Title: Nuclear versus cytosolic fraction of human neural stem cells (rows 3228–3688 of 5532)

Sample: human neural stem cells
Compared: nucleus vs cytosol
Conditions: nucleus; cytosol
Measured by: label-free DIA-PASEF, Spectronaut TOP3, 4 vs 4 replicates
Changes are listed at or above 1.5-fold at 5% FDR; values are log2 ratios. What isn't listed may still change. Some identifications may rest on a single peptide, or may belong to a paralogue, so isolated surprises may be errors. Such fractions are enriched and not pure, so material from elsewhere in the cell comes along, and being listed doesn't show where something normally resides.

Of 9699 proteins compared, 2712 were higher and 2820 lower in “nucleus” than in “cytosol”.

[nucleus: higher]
IMMP1L – Mitochondrial inner membrane protease subunit 1 — +1.2
NUDT16L1 – Tudor-interacting repair regulator protein — +1.2
ZNF112 – Zinc finger protein 112 — +1.2
SUDS3 – Sin3 histone deacetylase corepressor complex component SDS3 — +1.2
FRG1 – Protein FRG1 — +1.2
GJC1 – Gap junction gamma-1 protein — +1.2
UAP1L1 – UDP-N-acetylhexosamine pyrophosphorylase-like protein 1 — +1.2
WWP2 – NEDD4-like E3 ubiquitin-protein ligase WWP2 — +1.2
RBMX2 – RNA-binding motif protein, X-linked 2 — +1.2
SLC9A1 – Sodium/hydrogen exchanger 1 — +1.2
STX1B – Syntaxin-1B — +1.2
BUB3 – Mitotic checkpoint protein BUB3 — +1.2
MTBP – Mdm2-binding protein — +1.2
CNEP1R1 – Nuclear envelope phosphatase-regulatory subunit 1 — +1.2
PANX1 – Pannexin-1 — +1.2
LTBP1 – Latent-transforming growth factor beta-binding protein 1 — +1.2
SNRPD2 – Small nuclear ribonucleoprotein Sm D2 — +1.2
ICE1 – Little elongation complex subunit 1 — +1.2
KLF16 – Krueppel-like factor 16 — +1.2
CLCN4 – H(+)/Cl(-) exchange transporter 4 — +1.2
WDR6 – tRNA (34-2'-O)-methyltransferase regulator WDR6 — +1.2
SLF2 – SMC5-SMC6 complex localization factor protein 2 — +1.2
CADM3 – Cell adhesion molecule 3 — +1.2
CADM1 – Cell adhesion molecule 1 — +1.2
PPIB – Peptidyl-prolyl cis-trans isomerase B — +1.2
SSPOP – SCO-spondin — +1.2
SCAMP4 – Secretory carrier-associated membrane protein 4 — +1.2
CD74 – HLA class II histocompatibility antigen gamma chain — +1.2
TXNDC15 – Thioredoxin domain-containing protein 15 — +1.2
RNASEH1 – Ribonuclease H1 — +1.2
PPP1CB – Serine/threonine-protein phosphatase PP1-beta catalytic subunit — +1.2
KDM5D – Lysine-specific demethylase 5D — +1.2
SEMA4C – Semaphorin-4C — +1.2
ACTR8 – Actin-related protein 8 — +1.2
MCM9 – DNA helicase MCM9 — +1.2
BRSK1 – Serine/threonine-protein kinase BRSK1 — +1.2
NFATC2IP – NFATC2-interacting protein — +1.2
DPM1 – Dolichol-phosphate mannosyltransferase subunit 1 — +1.2
RBAK – RB-associated KRAB zinc finger protein — +1.2
DPY19L4 – Probable C-mannosyltransferase DPY19L4 — +1.2
NPTN – Neuroplastin — +1.2
PRELP – Prolargin — +1.2
SHPRH – E3 ubiquitin-protein ligase SHPRH — +1.2
CLPTM1L – Lipid scramblase CLPTM1L — +1.2
DUSP14 – Dual specificity protein phosphatase 14 — +1.2
COL5A1 – Collagen alpha-1(V) chain — +1.2
FXYD1 – Phospholemman — +1.2
PPM1D – Protein phosphatase 1D — +1.2
SRRM1 – Serine/arginine repetitive matrix protein 1 — +1.2
SLC4A2 – Anion exchange protein 2 — +1.2
CINP – Cyclin-dependent kinase 2-interacting protein — +1.2
CD276 – CD276 antigen — +1.2
TOR1AIP1 – Torsin-1A-interacting protein 1 — +1.2
SNRPD1 – Small nuclear ribonucleoprotein Sm D1 — +1.2
CNTN1 – Contactin-1 — +1.2
CMTM6 – CKLF-like MARVEL transmembrane domain-containing protein 6 — +1.2
B9D2 – B9 domain-containing protein 2 — +1.2
RAP2A – Ras-related protein Rap-2a — +1.2
CYSTM1 – Cysteine-rich and transmembrane domain-containing protein 1 — +1.2
KIF20B – Kinesin-like protein KIF20B — +1.2
NR6A1 – Nuclear receptor subfamily 6 group A member 1 — +1.2
KIAA1586 – E3 SUMO-protein ligase KIAA1586 — +1.2
NIFK – MKI67 FHA domain-interacting nucleolar phosphoprotein — +1.2
RBM14 – RNA-binding protein 14 — +1.2
ZMAT5 – Zinc finger matrin-type protein 5 — +1.2
SHOC2 – Leucine-rich repeat protein SHOC-2 — +1.2
FAM76B – Protein FAM76B — +1.2
GPS2 – G protein pathway suppressor 2 — +1.2
CSNK1G1 – Casein kinase I isoform gamma-1 — +1.2
FOXJ2 – Forkhead box protein J2 — +1.2
THEM6 – Protein THEM6 — +1.2
SEC61G – Protein transport protein Sec61 subunit gamma — +1.2
CSRP2 – Cysteine and glycine-rich protein 2 — +1.2
ZNF106 – Zinc finger protein 106 — +1.2
NSD1 – Histone-lysine N-methyltransferase, H3 lysine-36 specific — +1.2
ANKRD12 – Ankyrin repeat domain-containing protein 12 — +1.2
SHROOM2 – Protein Shroom2 — +1.2
SF3B3 – Splicing factor 3B subunit 3 — +1.2
EGFR – Epidermal growth factor receptor — +1.2
POLR2D – DNA-directed RNA polymerase II subunit RPB4 — +1.2
TTC7A – Tetratricopeptide repeat protein 7A — +1.2
HCFC2 – Host cell factor 2 — +1.2
MCTS1 – Malignant T-cell-amplified sequence 1 — +1.2
KIF2A – Kinesin-like protein KIF2A — +1.2
DDX21 – Nucleolar RNA helicase 2 — +1.2
MAD1L1 – Mitotic spindle assembly checkpoint protein MAD1 — +1.2
CENPQ – Centromere protein Q — +1.2
MYBBP1A – Myb-binding protein 1A — +1.2
PROM1 – Prominin-1 — +1.2
ASXL2 – Putative Polycomb group protein ASXL2 — +1.2
CDH3 – Cadherin-3 — +1.2
AGPAT4 – 1-acyl-sn-glycerol-3-phosphate acyltransferase delta — +1.2
NSMAF – Protein FAN — +1.2
CCDC167 – Coiled-coil domain-containing protein 167 — +1.2
CMTM3 – CKLF-like MARVEL transmembrane domain-containing protein 3 — +1.2
MPDZ – Multiple PDZ domain protein — +1.2
ITGA5 – Integrin alpha-5 — +1.2
FXYD6 – FXYD domain-containing ion transport regulator 6 — +1.2
GPC1 – Glypican-1 — +1.2
DDX39A – ATP-dependent RNA helicase DDX39A — +1.2
PROS1 – Vitamin K-dependent protein S — +1.2
HCFC1 – Host cell factor 1 — +1.2
CHD8 – Chromodomain-helicase-DNA-binding protein 8 — +1.2
REST – RE1-silencing transcription factor — +1.2
INIP – SOSS complex subunit C — +1.2
DPY30 – Protein dpy-30 homolog — +1.2
RSL1D1 – Ribosomal L1 domain-containing protein 1 — +1.2
ZNF669 – Zinc finger protein 669 — +1.2
ITGAV – Integrin alpha-V — +1.2
ATP2B4 – Plasma membrane calcium-transporting ATPase 4 — +1.2
FBXW11 – F-box/WD repeat-containing protein 11 — +1.2
ZHX3 – Zinc fingers and homeoboxes protein 3 — +1.2
MAGI3 – Membrane-associated guanylate kinase, WW and PDZ domain-containing protein 3 — +1.2
CDH24 – Cadherin-24 — +1.1
NUSAP1 – Nucleolar and spindle-associated protein 1 — +1.1
ZNF121 – Zinc finger protein 121 — +1.1
TMEM185B – Transmembrane protein 185B — +1.1
HNRNPD – Heterogeneous nuclear ribonucleoprotein D0 — +1.1
PDCD7 – Programmed cell death protein 7 — +1.1
TJP3 – Tight junction protein ZO-3 — +1.1
PIN4 – Peptidyl-prolyl cis-trans isomerase NIMA-interacting 4 — +1.1
DDX31 – ATP-dependent DNA helicase DDX31 — +1.1
SENP1 – Sentrin-specific protease 1 — +1.1
NFRKB – Nuclear factor related to kappa-B-binding protein — +1.1
ZC4H2 – Zinc finger C4H2 domain-containing protein — +1.1
RBPMS2 – RNA-binding protein with multiple splicing 2 — +1.1
CHP1 – Calcineurin B homologous protein 1 — +1.1
FNBP4 – Formin-binding protein 4 — +1.1
SAP130 – Histone deacetylase complex subunit SAP130 — +1.1
DHX15 – ATP-dependent RNA helicase DHX15 — +1.1
BRMS1L – Breast cancer metastasis-suppressor 1-like protein — +1.1
PIGU – GPI-anchor transamidase component PIGU — +1.1
ARHGAP22 – Rho GTPase-activating protein 22 — +1.1
ABLIM1 – Actin-binding LIM protein 1 — +1.1
NUP205 – Nuclear pore complex protein Nup205 — +1.1
ARRDC1 – Arrestin domain-containing protein 1 — +1.1
PLPP1 – Phospholipid phosphatase 1 — +1.1
MYH2 – Myosin-2 — +1.1
IGFBP3 – Insulin-like growth factor-binding protein 3 — +1.1
SMTN – Smoothelin — +1.1
CLK2 – Dual specificity protein kinase CLK2 — +1.1
SLC12A7 – Solute carrier family 12 member 7 — +1.1
RSRC2 – Arginine/serine-rich coiled-coil protein 2 — +1.1
EIF5B – Eukaryotic translation initiation factor 5B — +1.1
CHD9 – Chromodomain-helicase-DNA-binding protein 9 — +1.1
CDC5L – Cell division cycle 5-like protein — +1.1
ZNF512 – Zinc finger protein 512 — +1.1
RRP36 – Ribosomal RNA processing protein 36 homolog — +1.1
NPM3 – Nucleoplasmin-3 — +1.1
BACC1 – BPTF-associated chromatin complex component 1 — +1.1
CAMLG – Guided entry of tail-anchored proteins factor CAMLG — +1.1
EDF1 – Endothelial differentiation-related factor 1 — +1.1
SLC1A1 – Excitatory amino acid transporter 3 — +1.1
SF3B4 – Splicing factor 3B subunit 4 — +1.1
INTS7 – Integrator complex subunit 7 — +1.1
ZSCAN9 – Zinc finger and SCAN domain-containing protein 9 — +1.1
RNMT – mRNA cap guanine-N(7) methyltransferase — +1.1
ZNF239 – Zinc finger protein 239 — +1.1
DNAJC9 – DnaJ homolog subfamily C member 9 — +1.1
ICMT – Protein-S-isoprenylcysteine O-methyltransferase — +1.1
TRIM33 – E3 ubiquitin-protein ligase TRIM33 — +1.1
SLC23A2 – Solute carrier family 23 member 2 — +1.1
SLC16A1 – Monocarboxylate transporter 1 — +1.1
RETSAT – All-trans-retinol 13,14-reductase — +1.1
CWC27 – Spliceosome-associated protein CWC27 homolog — +1.1
ASH2L – Set1/Ash2 histone methyltransferase complex subunit ASH2 — +1.1
SRSF4 – Serine/arginine-rich splicing factor 4 — +1.1
IKZF1 – DNA-binding protein Ikaros — +1.1
TMEM63B – Mechanosensitive cation channel TMEM63B — +1.1
KIAA1671 – Uncharacterized protein KIAA1671 — +1.1
CMTM7 – CKLF-like MARVEL transmembrane domain-containing protein 7 — +1.1
ZDHHC20 – Palmitoyltransferase ZDHHC20 — +1.1
LRP2 – Low-density lipoprotein receptor-related protein 2 — +1.1
THOC7 – THO complex subunit 7 — +1.1
LEMD2 – LEM domain-containing protein 2 — +1.1
DAB1 – Disabled homolog 1 — +1.1
BMS1 – Ribosome biogenesis protein BMS1 homolog — +1.1
ADAMTS1 – A disintegrin and metalloproteinase with thrombospondin motifs 1 — +1.1
ZFR – Zinc finger RNA-binding protein — +1.1
PPIL2 – RING-type E3 ubiquitin-protein ligase PPIL2 — +1.1
THY1 – Thy-1 membrane glycoprotein — +1.1
ADGRL3 – Adhesion G protein-coupled receptor L3 — +1.1
CCHCR1 – Coiled-coil alpha-helical rod protein 1 — +1.1
TMEM35A – Novel acetylcholine receptor chaperone — +1.1
SLC19A1 – Reduced folate transporter — +1.1
POLR1G – DNA-directed RNA polymerase I subunit RPA34 — +1.1
SF3A1 – Splicing factor 3A subunit 1 — +1.1
DCLRE1B – 5' exonuclease Apollo — +1.1
IFITM3 – Interferon-induced transmembrane protein 3 — +1.1
GNG2 – Guanine nucleotide-binding protein G(I)/G(S)/G(O) subunit gamma-2 — +1.1
HVCN1 – Voltage-gated hydrogen channel 1 — +1.1
NPM1 – Nucleophosmin — +1.1
ADAM15 – Disintegrin and metalloproteinase domain-containing protein 15 — +1.1
SMIM1 – Small integral membrane protein 1 — +1.1
ABCG2 – Broad substrate specificity ATP-binding cassette transporter ABCG2 — +1.1
CHIC2 – Cysteine-rich hydrophobic domain-containing protein 2 — +1.1
CPSF2 – Cleavage and polyadenylation specificity factor subunit 2 — +1.1
SENP7 – Sentrin-specific protease 7 — +1.1
ARL13B – ADP-ribosylation factor-like protein 13B — +1.1
SLC26A2 – Sulfate transporter — +1.1
IGSF9 – Protein turtle homolog A — +1.1
ITGB1 – Integrin beta-1 — +1.1
TCEANC2 – Transcription elongation factor A N-terminal and central domain-containing protein 2 — +1.1
TMEM94 – Transmembrane protein 94 — +1.1
SEH1L – Nucleoporin SEH1 — +1.1
PPP1R12B – Protein phosphatase 1 regulatory subunit 12B — +1.1
NACC1 – Nucleus accumbens-associated protein 1 — +1.1
SINHCAF – SIN3-HDAC complex-associated factor — +1.1
SMIM11 – Small integral membrane protein 11 — +1.1
DENND5B – DENN domain-containing protein 5B — +1.1
ADAMTS9 – A disintegrin and metalloproteinase with thrombospondin motifs 9 — +1.1
RAP2B – Ras-related protein Rap-2b — +1.1
PTPRN2 – Receptor-type tyrosine-protein phosphatase N2 — +1.1
EHHADH – Peroxisomal bifunctional enzyme — +1.1
FGFR3 – Fibroblast growth factor receptor 3 — +1.1
RGPD5 – RANBP2-like and GRIP domain-containing protein 5/6 — +1.1
MSI1 – RNA-binding protein Musashi homolog 1 — +1.1
ASTN1 – Astrotactin-1 — +1.1
SLC29A2 – Equilibrative nucleoside transporter 2 — +1.1
FOLR1 – Folate receptor alpha — +1.1
CD81 – CD81 antigen — +1.1
CD2BP2 – CD2 antigen cytoplasmic tail-binding protein 2 — +1.1
AGPAT1 – 1-acyl-sn-glycerol-3-phosphate acyltransferase alpha — +1.1
TMX3 – Protein disulfide-isomerase TMX3 — +1.1
ORMDL2 – ORM1-like protein 2 — +1.1
DENND6A – Protein DENND6A — +1.1
KCNN3 – Small conductance calcium-activated potassium channel protein 3 — +1.1
NUP43 – Nucleoporin Nup43 — +1.1
MOXD1 – DBH-like monooxygenase protein 1 — +1.1
SLC20A1 – Sodium-dependent phosphate transporter 1 — +1.1

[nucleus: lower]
UNC13B – Protein unc-13 homolog B — -1.2
RPS11 – Small ribosomal subunit protein uS17 — -1.2
GDAP2 – Ganglioside-induced differentiation-associated protein 2 — -1.2
COA7 – Cytochrome c oxidase assembly factor 7 — -1.2
EDRF1 – Erythroid differentiation-related factor 1 — -1.2
FIGN – Fidgetin — -1.2
HELZ – Probable helicase with zinc finger domain — -1.2
HDAC5 – Histone deacetylase 5 — -1.2
VPS13C – Intermembrane lipid transfer protein VPS13C — -1.2
CHMP7 – Charged multivesicular body protein 7 — -1.2
PFDN4 – Prefoldin subunit 4 — -1.2
RAD1 – Cell cycle checkpoint protein RAD1 — -1.2
METTL26 – Methyltransferase-like 26 — -1.2
CRKL – Crk-like protein — -1.2
HTT – Huntingtin — -1.2
CCDC117 – Coiled-coil domain-containing protein 117 — -1.2
UBE4B – Ubiquitin conjugation factor E4 B — -1.2
RPL17 – Large ribosomal subunit protein uL22 — -1.2
RABEPK – Rab9 effector protein with kelch motifs — -1.2
DENND4C – DENN domain-containing protein 4C — -1.2
VPS16 – Vacuolar protein sorting-associated protein 16 homolog — -1.2
YPEL5 – Protein yippee-like 5 — -1.2
VPS18 – Vacuolar protein sorting-associated protein 18 homolog — -1.2
CAB39L – Calcium-binding protein 39-like — -1.2
TRAF6 – TNF receptor-associated factor 6 — -1.2
VTA1 – Vacuolar protein sorting-associated protein VTA1 homolog — -1.2
RAD23A – UV excision repair protein RAD23 homolog A — -1.2
PDCD5 – Programmed cell death protein 5 — -1.2
SMAP2 – Stromal membrane-associated protein 2 — -1.2
DUT – Deoxyuridine 5'-triphosphate nucleotidohydrolase, mitochondrial — -1.2
RIC8A – Chaperone Ric-8A — -1.2
HSPA4 – Heat shock 70 kDa protein 4 — -1.2
DMXL2 – DmX-like protein 2 — -1.2
UBAP2 – Ubiquitin-associated protein 2 — -1.2
TJAP1 – Tight junction-associated protein 1 — -1.2
UBE2E2 – Ubiquitin-conjugating enzyme E2 E2 — -1.2
EPPK1 – Epiplakin — -1.2
PER1 – Period circadian protein homolog 1 — -1.2
MRPS5 – Small ribosomal subunit protein uS5m — -1.2
PATL1 – Protein PAT1 homolog 1 — -1.2
Q6ZSR9 – Uncharacterized protein FLJ45252 — -1.2
EEF1E1 – Eukaryotic translation elongation factor 1 epsilon-1 — -1.2
DPP7 – Dipeptidyl peptidase 2 — -1.2
GLDC – Glycine dehydrogenase (decarboxylating), mitochondrial — -1.2
CAMK1D – Calcium/calmodulin-dependent protein kinase type 1D — -1.2
ZNRD2 – Protein ZNRD2 — -1.2
GOLGA1 – Golgin subfamily A member 1 — -1.2
RPL24 – Large ribosomal subunit protein eL24 — -1.2
SDHAF2 – Succinate dehydrogenase assembly factor 2, mitochondrial — -1.2
WDSUB1 – WD repeat, SAM and U-box domain-containing protein 1 — -1.2
GRK2 – Beta-adrenergic receptor kinase 1 — -1.2
TBC1D4 – TBC1 domain family member 4 — -1.2
EIF2B3 – Translation initiation factor eIF2B subunit gamma — -1.2
GIT2 – ARF GTPase-activating protein GIT2 — -1.2
MAN1B1 – Endoplasmic reticulum mannosyl-oligosaccharide 1,2-alpha-mannosidase — -1.2
ANKMY2 – Ankyrin repeat and MYND domain-containing protein 2 — -1.2
BIN1 – Myc box-dependent-interacting protein 1 — -1.2
TANGO6 – Transport and Golgi organization protein 6 homolog — -1.2
FLNC – Filamin-C — -1.2
UBR7 – Putative E3 ubiquitin-protein ligase UBR7 — -1.2
ETNK1 – Ethanolamine kinase 1 — -1.2
OSTF1 – Osteoclast-stimulating factor 1 — -1.2
VPS4B – Vacuolar protein sorting-associated protein 4B — -1.2
ZWILCH – Protein zwilch homolog — -1.2
PUS1 – Pseudouridylate synthase 1 homolog — -1.2
DENND10 – DENN domain-containing protein 10 — -1.2
SUMF2 – Inactive C-alpha-formylglycine-generating enzyme 2 — -1.2
ELP4 – Elongator complex protein 4 — -1.2
GLB1 – Beta-galactosidase — -1.2
SKIC3 – Superkiller complex protein 3 — -1.2
COPA – Coatomer subunit alpha — -1.2
PI4KB – Phosphatidylinositol 4-kinase beta — -1.2
NOCT – Nocturnin — -1.2
LIG1 – DNA ligase 1 — -1.2
RPL26L1 – Ribosomal protein uL24-like — -1.2
BCAR1 – Breast cancer anti-estrogen resistance protein 1 — -1.2
UPRT – Uracil phosphoribosyltransferase homolog — -1.2
SEPTIN11 – Septin-11 — -1.2
TRMT6 – tRNA (adenine(58)-N(1))-methyltransferase non-catalytic subunit TRM6 — -1.2
WIPF2 – WAS/WASL-interacting protein family member 2 — -1.2
RPL37 – Large ribosomal subunit protein eL37 — -1.2
CNOT1 – CCR4-NOT transcription complex subunit 1 — -1.2
PSMD4 – 26S proteasome non-ATPase regulatory subunit 4 — -1.2
PRKAA2 – 5'-AMP-activated protein kinase catalytic subunit alpha-2 — -1.2
MAP2K1 – Dual specificity mitogen-activated protein kinase kinase 1 — -1.2
BNIP2 – BCL2/adenovirus E1B 19 kDa protein-interacting protein 2 — -1.2
LSM12 – Protein LSM12 — -1.2
CARHSP1 – Calcium-regulated heat-stable protein 1 — -1.2
RGS10 – Regulator of G-protein signaling 10 — -1.2
SH3KBP1 – SH3 domain-containing kinase-binding protein 1 — -1.2
TTI1 – TELO2-interacting protein 1 homolog — -1.2
FBXO2 – F-box only protein 2 — -1.2
ACTR1A – Alpha-centractin — -1.2
CHTF18 – Chromosome transmission fidelity protein 18 homolog — -1.2
DCAF15 – DDB1- and CUL4-associated factor 15 — -1.2
PTPN11 – Tyrosine-protein phosphatase non-receptor type 11 — -1.2
DPYSL4 – Dihydropyrimidinase-related protein 4 — -1.2
SPDL1 – Protein Spindly — -1.2
RNF114 – E3 ubiquitin-protein ligase RNF114 — -1.2
ATP6V1B2 – V-type proton ATPase subunit B, brain isoform — -1.2
UBE2D1 – Ubiquitin-conjugating enzyme E2 D1 — -1.2
CRYBA1 – Beta-crystallin A3 — -1.2
GOPC – Golgi-associated PDZ and coiled-coil motif-containing protein — -1.2
CNOT9 – CCR4-NOT transcription complex subunit 9 — -1.2
NDRG4 – Protein NDRG4 — -1.2
DHRS1 – Dehydrogenase/reductase SDR family member 1 — -1.2
CAST – Calpastatin — -1.2
APBA2 – Amyloid-beta A4 precursor protein-binding family A member 2 — -1.2
SHMT1 – Serine hydroxymethyltransferase, cytosolic — -1.2
PRKAG1 – 5'-AMP-activated protein kinase subunit gamma-1 — -1.2
TOR3A – Torsin-3A — -1.2
PRDX4 – Peroxiredoxin-4 — -1.2
CCNDBP1 – Cyclin-D1-binding protein 1 — -1.2
GPN3 – GPN-loop GTPase 3 — -1.2
FHL1 – Four and a half LIM domains protein 1 — -1.2
COQ8B – Atypical kinase COQ8B, mitochondrial — -1.2
AK6 – Adenylate kinase isoenzyme 6 — -1.2
RNF31 – E3 ubiquitin-protein ligase RNF31 — -1.2
MAPK8IP3 – C-Jun-amino-terminal kinase-interacting protein 3 — -1.2
RTN3 – Reticulon-3 — -1.2
NCS1 – Neuronal calcium sensor 1 — -1.2
EIF2B2 – Translation initiation factor eIF2B subunit beta — -1.2
GNB1L – Guanine nucleotide-binding protein subunit beta-like protein 1 — -1.2
IREB2 – Iron-responsive element-binding protein 2 — -1.2
HEMK2 – Methyltransferase HEMK2 — -1.2
PPCDC – Phosphopantothenoylcysteine decarboxylase — -1.2
IMPACT – Protein IMPACT — -1.2
MRPS17 – Small ribosomal subunit protein uS17m — -1.2
SPG11 – Spatacsin — -1.2
B4GALT4 – Beta-1,4-galactosyltransferase 4 — -1.2
FBXO30 – F-box only protein 30 — -1.2
SSB – Lupus La protein — -1.2
ALS2 – Alsin — -1.2
CAND1 – Cullin-associated NEDD8-dissociated protein 1 — -1.2
ATP6V1A – V-type proton ATPase catalytic subunit A — -1.2
DYNC2LI1 – Cytoplasmic dynein 2 light intermediate chain 1 — -1.2
CNOT4 – CCR4-NOT transcription complex subunit 4 — -1.2
CARS2 – Probable cysteine--tRNA ligase, mitochondrial — -1.2
TTC9 – Tetratricopeptide repeat protein 9A — -1.2
TRAPPC12 – Trafficking protein particle complex subunit 12 — -1.2
PYM1 – Partner of Y14 and mago — -1.2
TRAPPC13 – Trafficking protein particle complex subunit 13 — -1.2
FAIM – Fas apoptotic inhibitory molecule 1 — -1.2
CHMP4A – Charged multivesicular body protein 4a — -1.2
WASHC3 – WASH complex subunit 3 — -1.2
CXorf38 – Uncharacterized protein CXorf38 — -1.2
UBE2N – Ubiquitin-conjugating enzyme E2 N — -1.1
RPL21 – Large ribosomal subunit protein eL21 — -1.1
FBXW9 – F-box/WD repeat-containing protein 9 — -1.1
COPB2 – Coatomer subunit beta' — -1.1
GSPT2 – Eukaryotic peptide chain release factor GTP-binding subunit ERF3B — -1.1
DNM1L – Dynamin-1-like protein — -1.1
SHARPIN – Sharpin — -1.1
ARF5 – ADP-ribosylation factor 5 — -1.1
BLOC1S4 – Biogenesis of lysosome-related organelles complex 1 subunit 4 — -1.1
CUL2 – Cullin-2 — -1.1
MRPL30 – Large ribosomal subunit protein uL30m — -1.1
PHLDB3 – Pleckstrin homology-like domain family B member 3 — -1.1
HUNK – Hormonally up-regulated neu tumor-associated kinase — -1.1
RAB3IP – Rab-3A-interacting protein — -1.1
NIPSNAP2 – Protein NipSnap homolog 2 — -1.1
CUL5 – Cullin-5 — -1.1
IP6K1 – Inositol hexakisphosphate kinase 1 — -1.1
LTV1 – Protein LTV1 homolog — -1.1
GOLPH3 – Golgi phosphoprotein 3 — -1.1
OXNAD1 – Oxidoreductase NAD-binding domain-containing protein 1 — -1.1
DDX19A – ATP-dependent RNA helicase DDX19A — -1.1
CAMTA1 – Calmodulin-binding transcription activator 1 — -1.1
ERP29 – Endoplasmic reticulum resident protein 29 — -1.1
PEG10 – Retrotransposon-derived protein PEG10 — -1.1
SCLY – Selenocysteine lyase — -1.1
SPAG5 – Sperm-associated antigen 5 — -1.1
AMBRA1 – Activating molecule in BECN1-regulated autophagy protein 1 — -1.1
FAM136A – Protein FAM136A — -1.1
SURF2 – Surfeit locus protein 2 — -1.1
TBK1 – Serine/threonine-protein kinase TBK1 — -1.1
TOR1A – Torsin-1A — -1.1
RNPEPL1 – Aminopeptidase RNPEPL1 — -1.1
HSPA4L – Heat shock 70 kDa protein 4L — -1.1
RACK1 – Small ribosomal subunit protein RACK1 — -1.1
VMA22 – Vacuolar ATPase assembly protein VMA22 — -1.1
AARSD1 – Alanyl-tRNA editing protein Aarsd1 — -1.1
MAPK12 – Mitogen-activated protein kinase 12 — -1.1
DGUOK – Deoxyguanosine kinase, mitochondrial — -1.1
YWHAG – 14-3-3 protein gamma — -1.1
RTN1 – Reticulon-1 — -1.1
MESD – LRP chaperone MESD — -1.1
EHD4 – EH domain-containing protein 4 — -1.1
ATP6V1D – V-type proton ATPase subunit D — -1.1
VPS25 – Vacuolar protein-sorting-associated protein 25 — -1.1
SCRN3 – Secernin-3 — -1.1
HK1 – Hexokinase-1 — -1.1
CCP110 – Centriolar coiled-coil protein of 110 kDa — -1.1
SEC24C – Protein transport protein Sec24C — -1.1
CEP78 – Centrosomal protein of 78 kDa — -1.1
AP3S2 – AP-3 complex subunit sigma-2 — -1.1
ACADVL – Very long-chain specific acyl-CoA dehydrogenase, mitochondrial — -1.1
GTF2A1 – Transcription initiation factor IIA subunit 1 — -1.1
TBC1D23 – TBC1 domain family member 23 — -1.1
BCR – Breakpoint cluster region protein — -1.1
EIF3C – Eukaryotic translation initiation factor 3 subunit C — -1.1
STAM2 – Signal transducing adapter molecule 2 — -1.1
HACL1 – 2-hydroxyacyl-CoA lyase 1 — -1.1
REEP5 – Receptor expression-enhancing protein 5 — -1.1
RTN4 – Reticulon-4 — -1.1
PTEN – Phosphatidylinositol 3,4,5-trisphosphate 3-phosphatase and dual-specificity protein phosphatase PTEN — -1.1
NSDHL – Sterol-4-alpha-carboxylate 3-dehydrogenase, decarboxylating — -1.1
SERPING1 – Plasma protease C1 inhibitor — -1.1
AVEN – Cell death regulator Aven — -1.1
C9orf40 – Uncharacterized protein C9orf40 — -1.1
POLD2 – DNA polymerase delta subunit 2 — -1.1
EIF2AK4 – eIF-2-alpha kinase GCN2 — -1.1
TSSC4 – U5 small nuclear ribonucleoprotein TSSC4 — -1.1
STARD7 – StAR-related lipid transfer protein 7, mitochondrial — -1.1
R3HCC1L – Coiled-coil domain-containing protein R3HCC1L — -1.1
TUFT1 – Tuftelin — -1.1
SAAL1 – Protein SAAL1 — -1.1
PTPN9 – Tyrosine-protein phosphatase non-receptor type 9 — -1.1
AKAP9 – A-kinase anchor protein 9 — -1.1
DIP2A – Disco-interacting protein 2 homolog A — -1.1
GTF2A2 – Transcription initiation factor IIA subunit 2 — -1.1
IGFBP2 – Insulin-like growth factor-binding protein 2 — -1.1
DCTN5 – Dynactin subunit 5 — -1.1
FKBP14 – Peptidyl-prolyl cis-trans isomerase FKBP14 — -1.1
FBLIM1 – Filamin-binding LIM protein 1 — -1.1
GGH – Gamma-glutamyl hydrolase — -1.1
EPHX1 – Epoxide hydrolase 1 — -1.1
AAK1 – AP2-associated protein kinase 1 — -1.1
ALKBH4 – Alpha-ketoglutarate-dependent dioxygenase alkB homolog 4 — -1.1
DPH1 – 2-(3-amino-3-carboxypropyl)histidine synthase subunit 1 — -1.1
DCTN4 – Dynactin subunit 4 — -1.1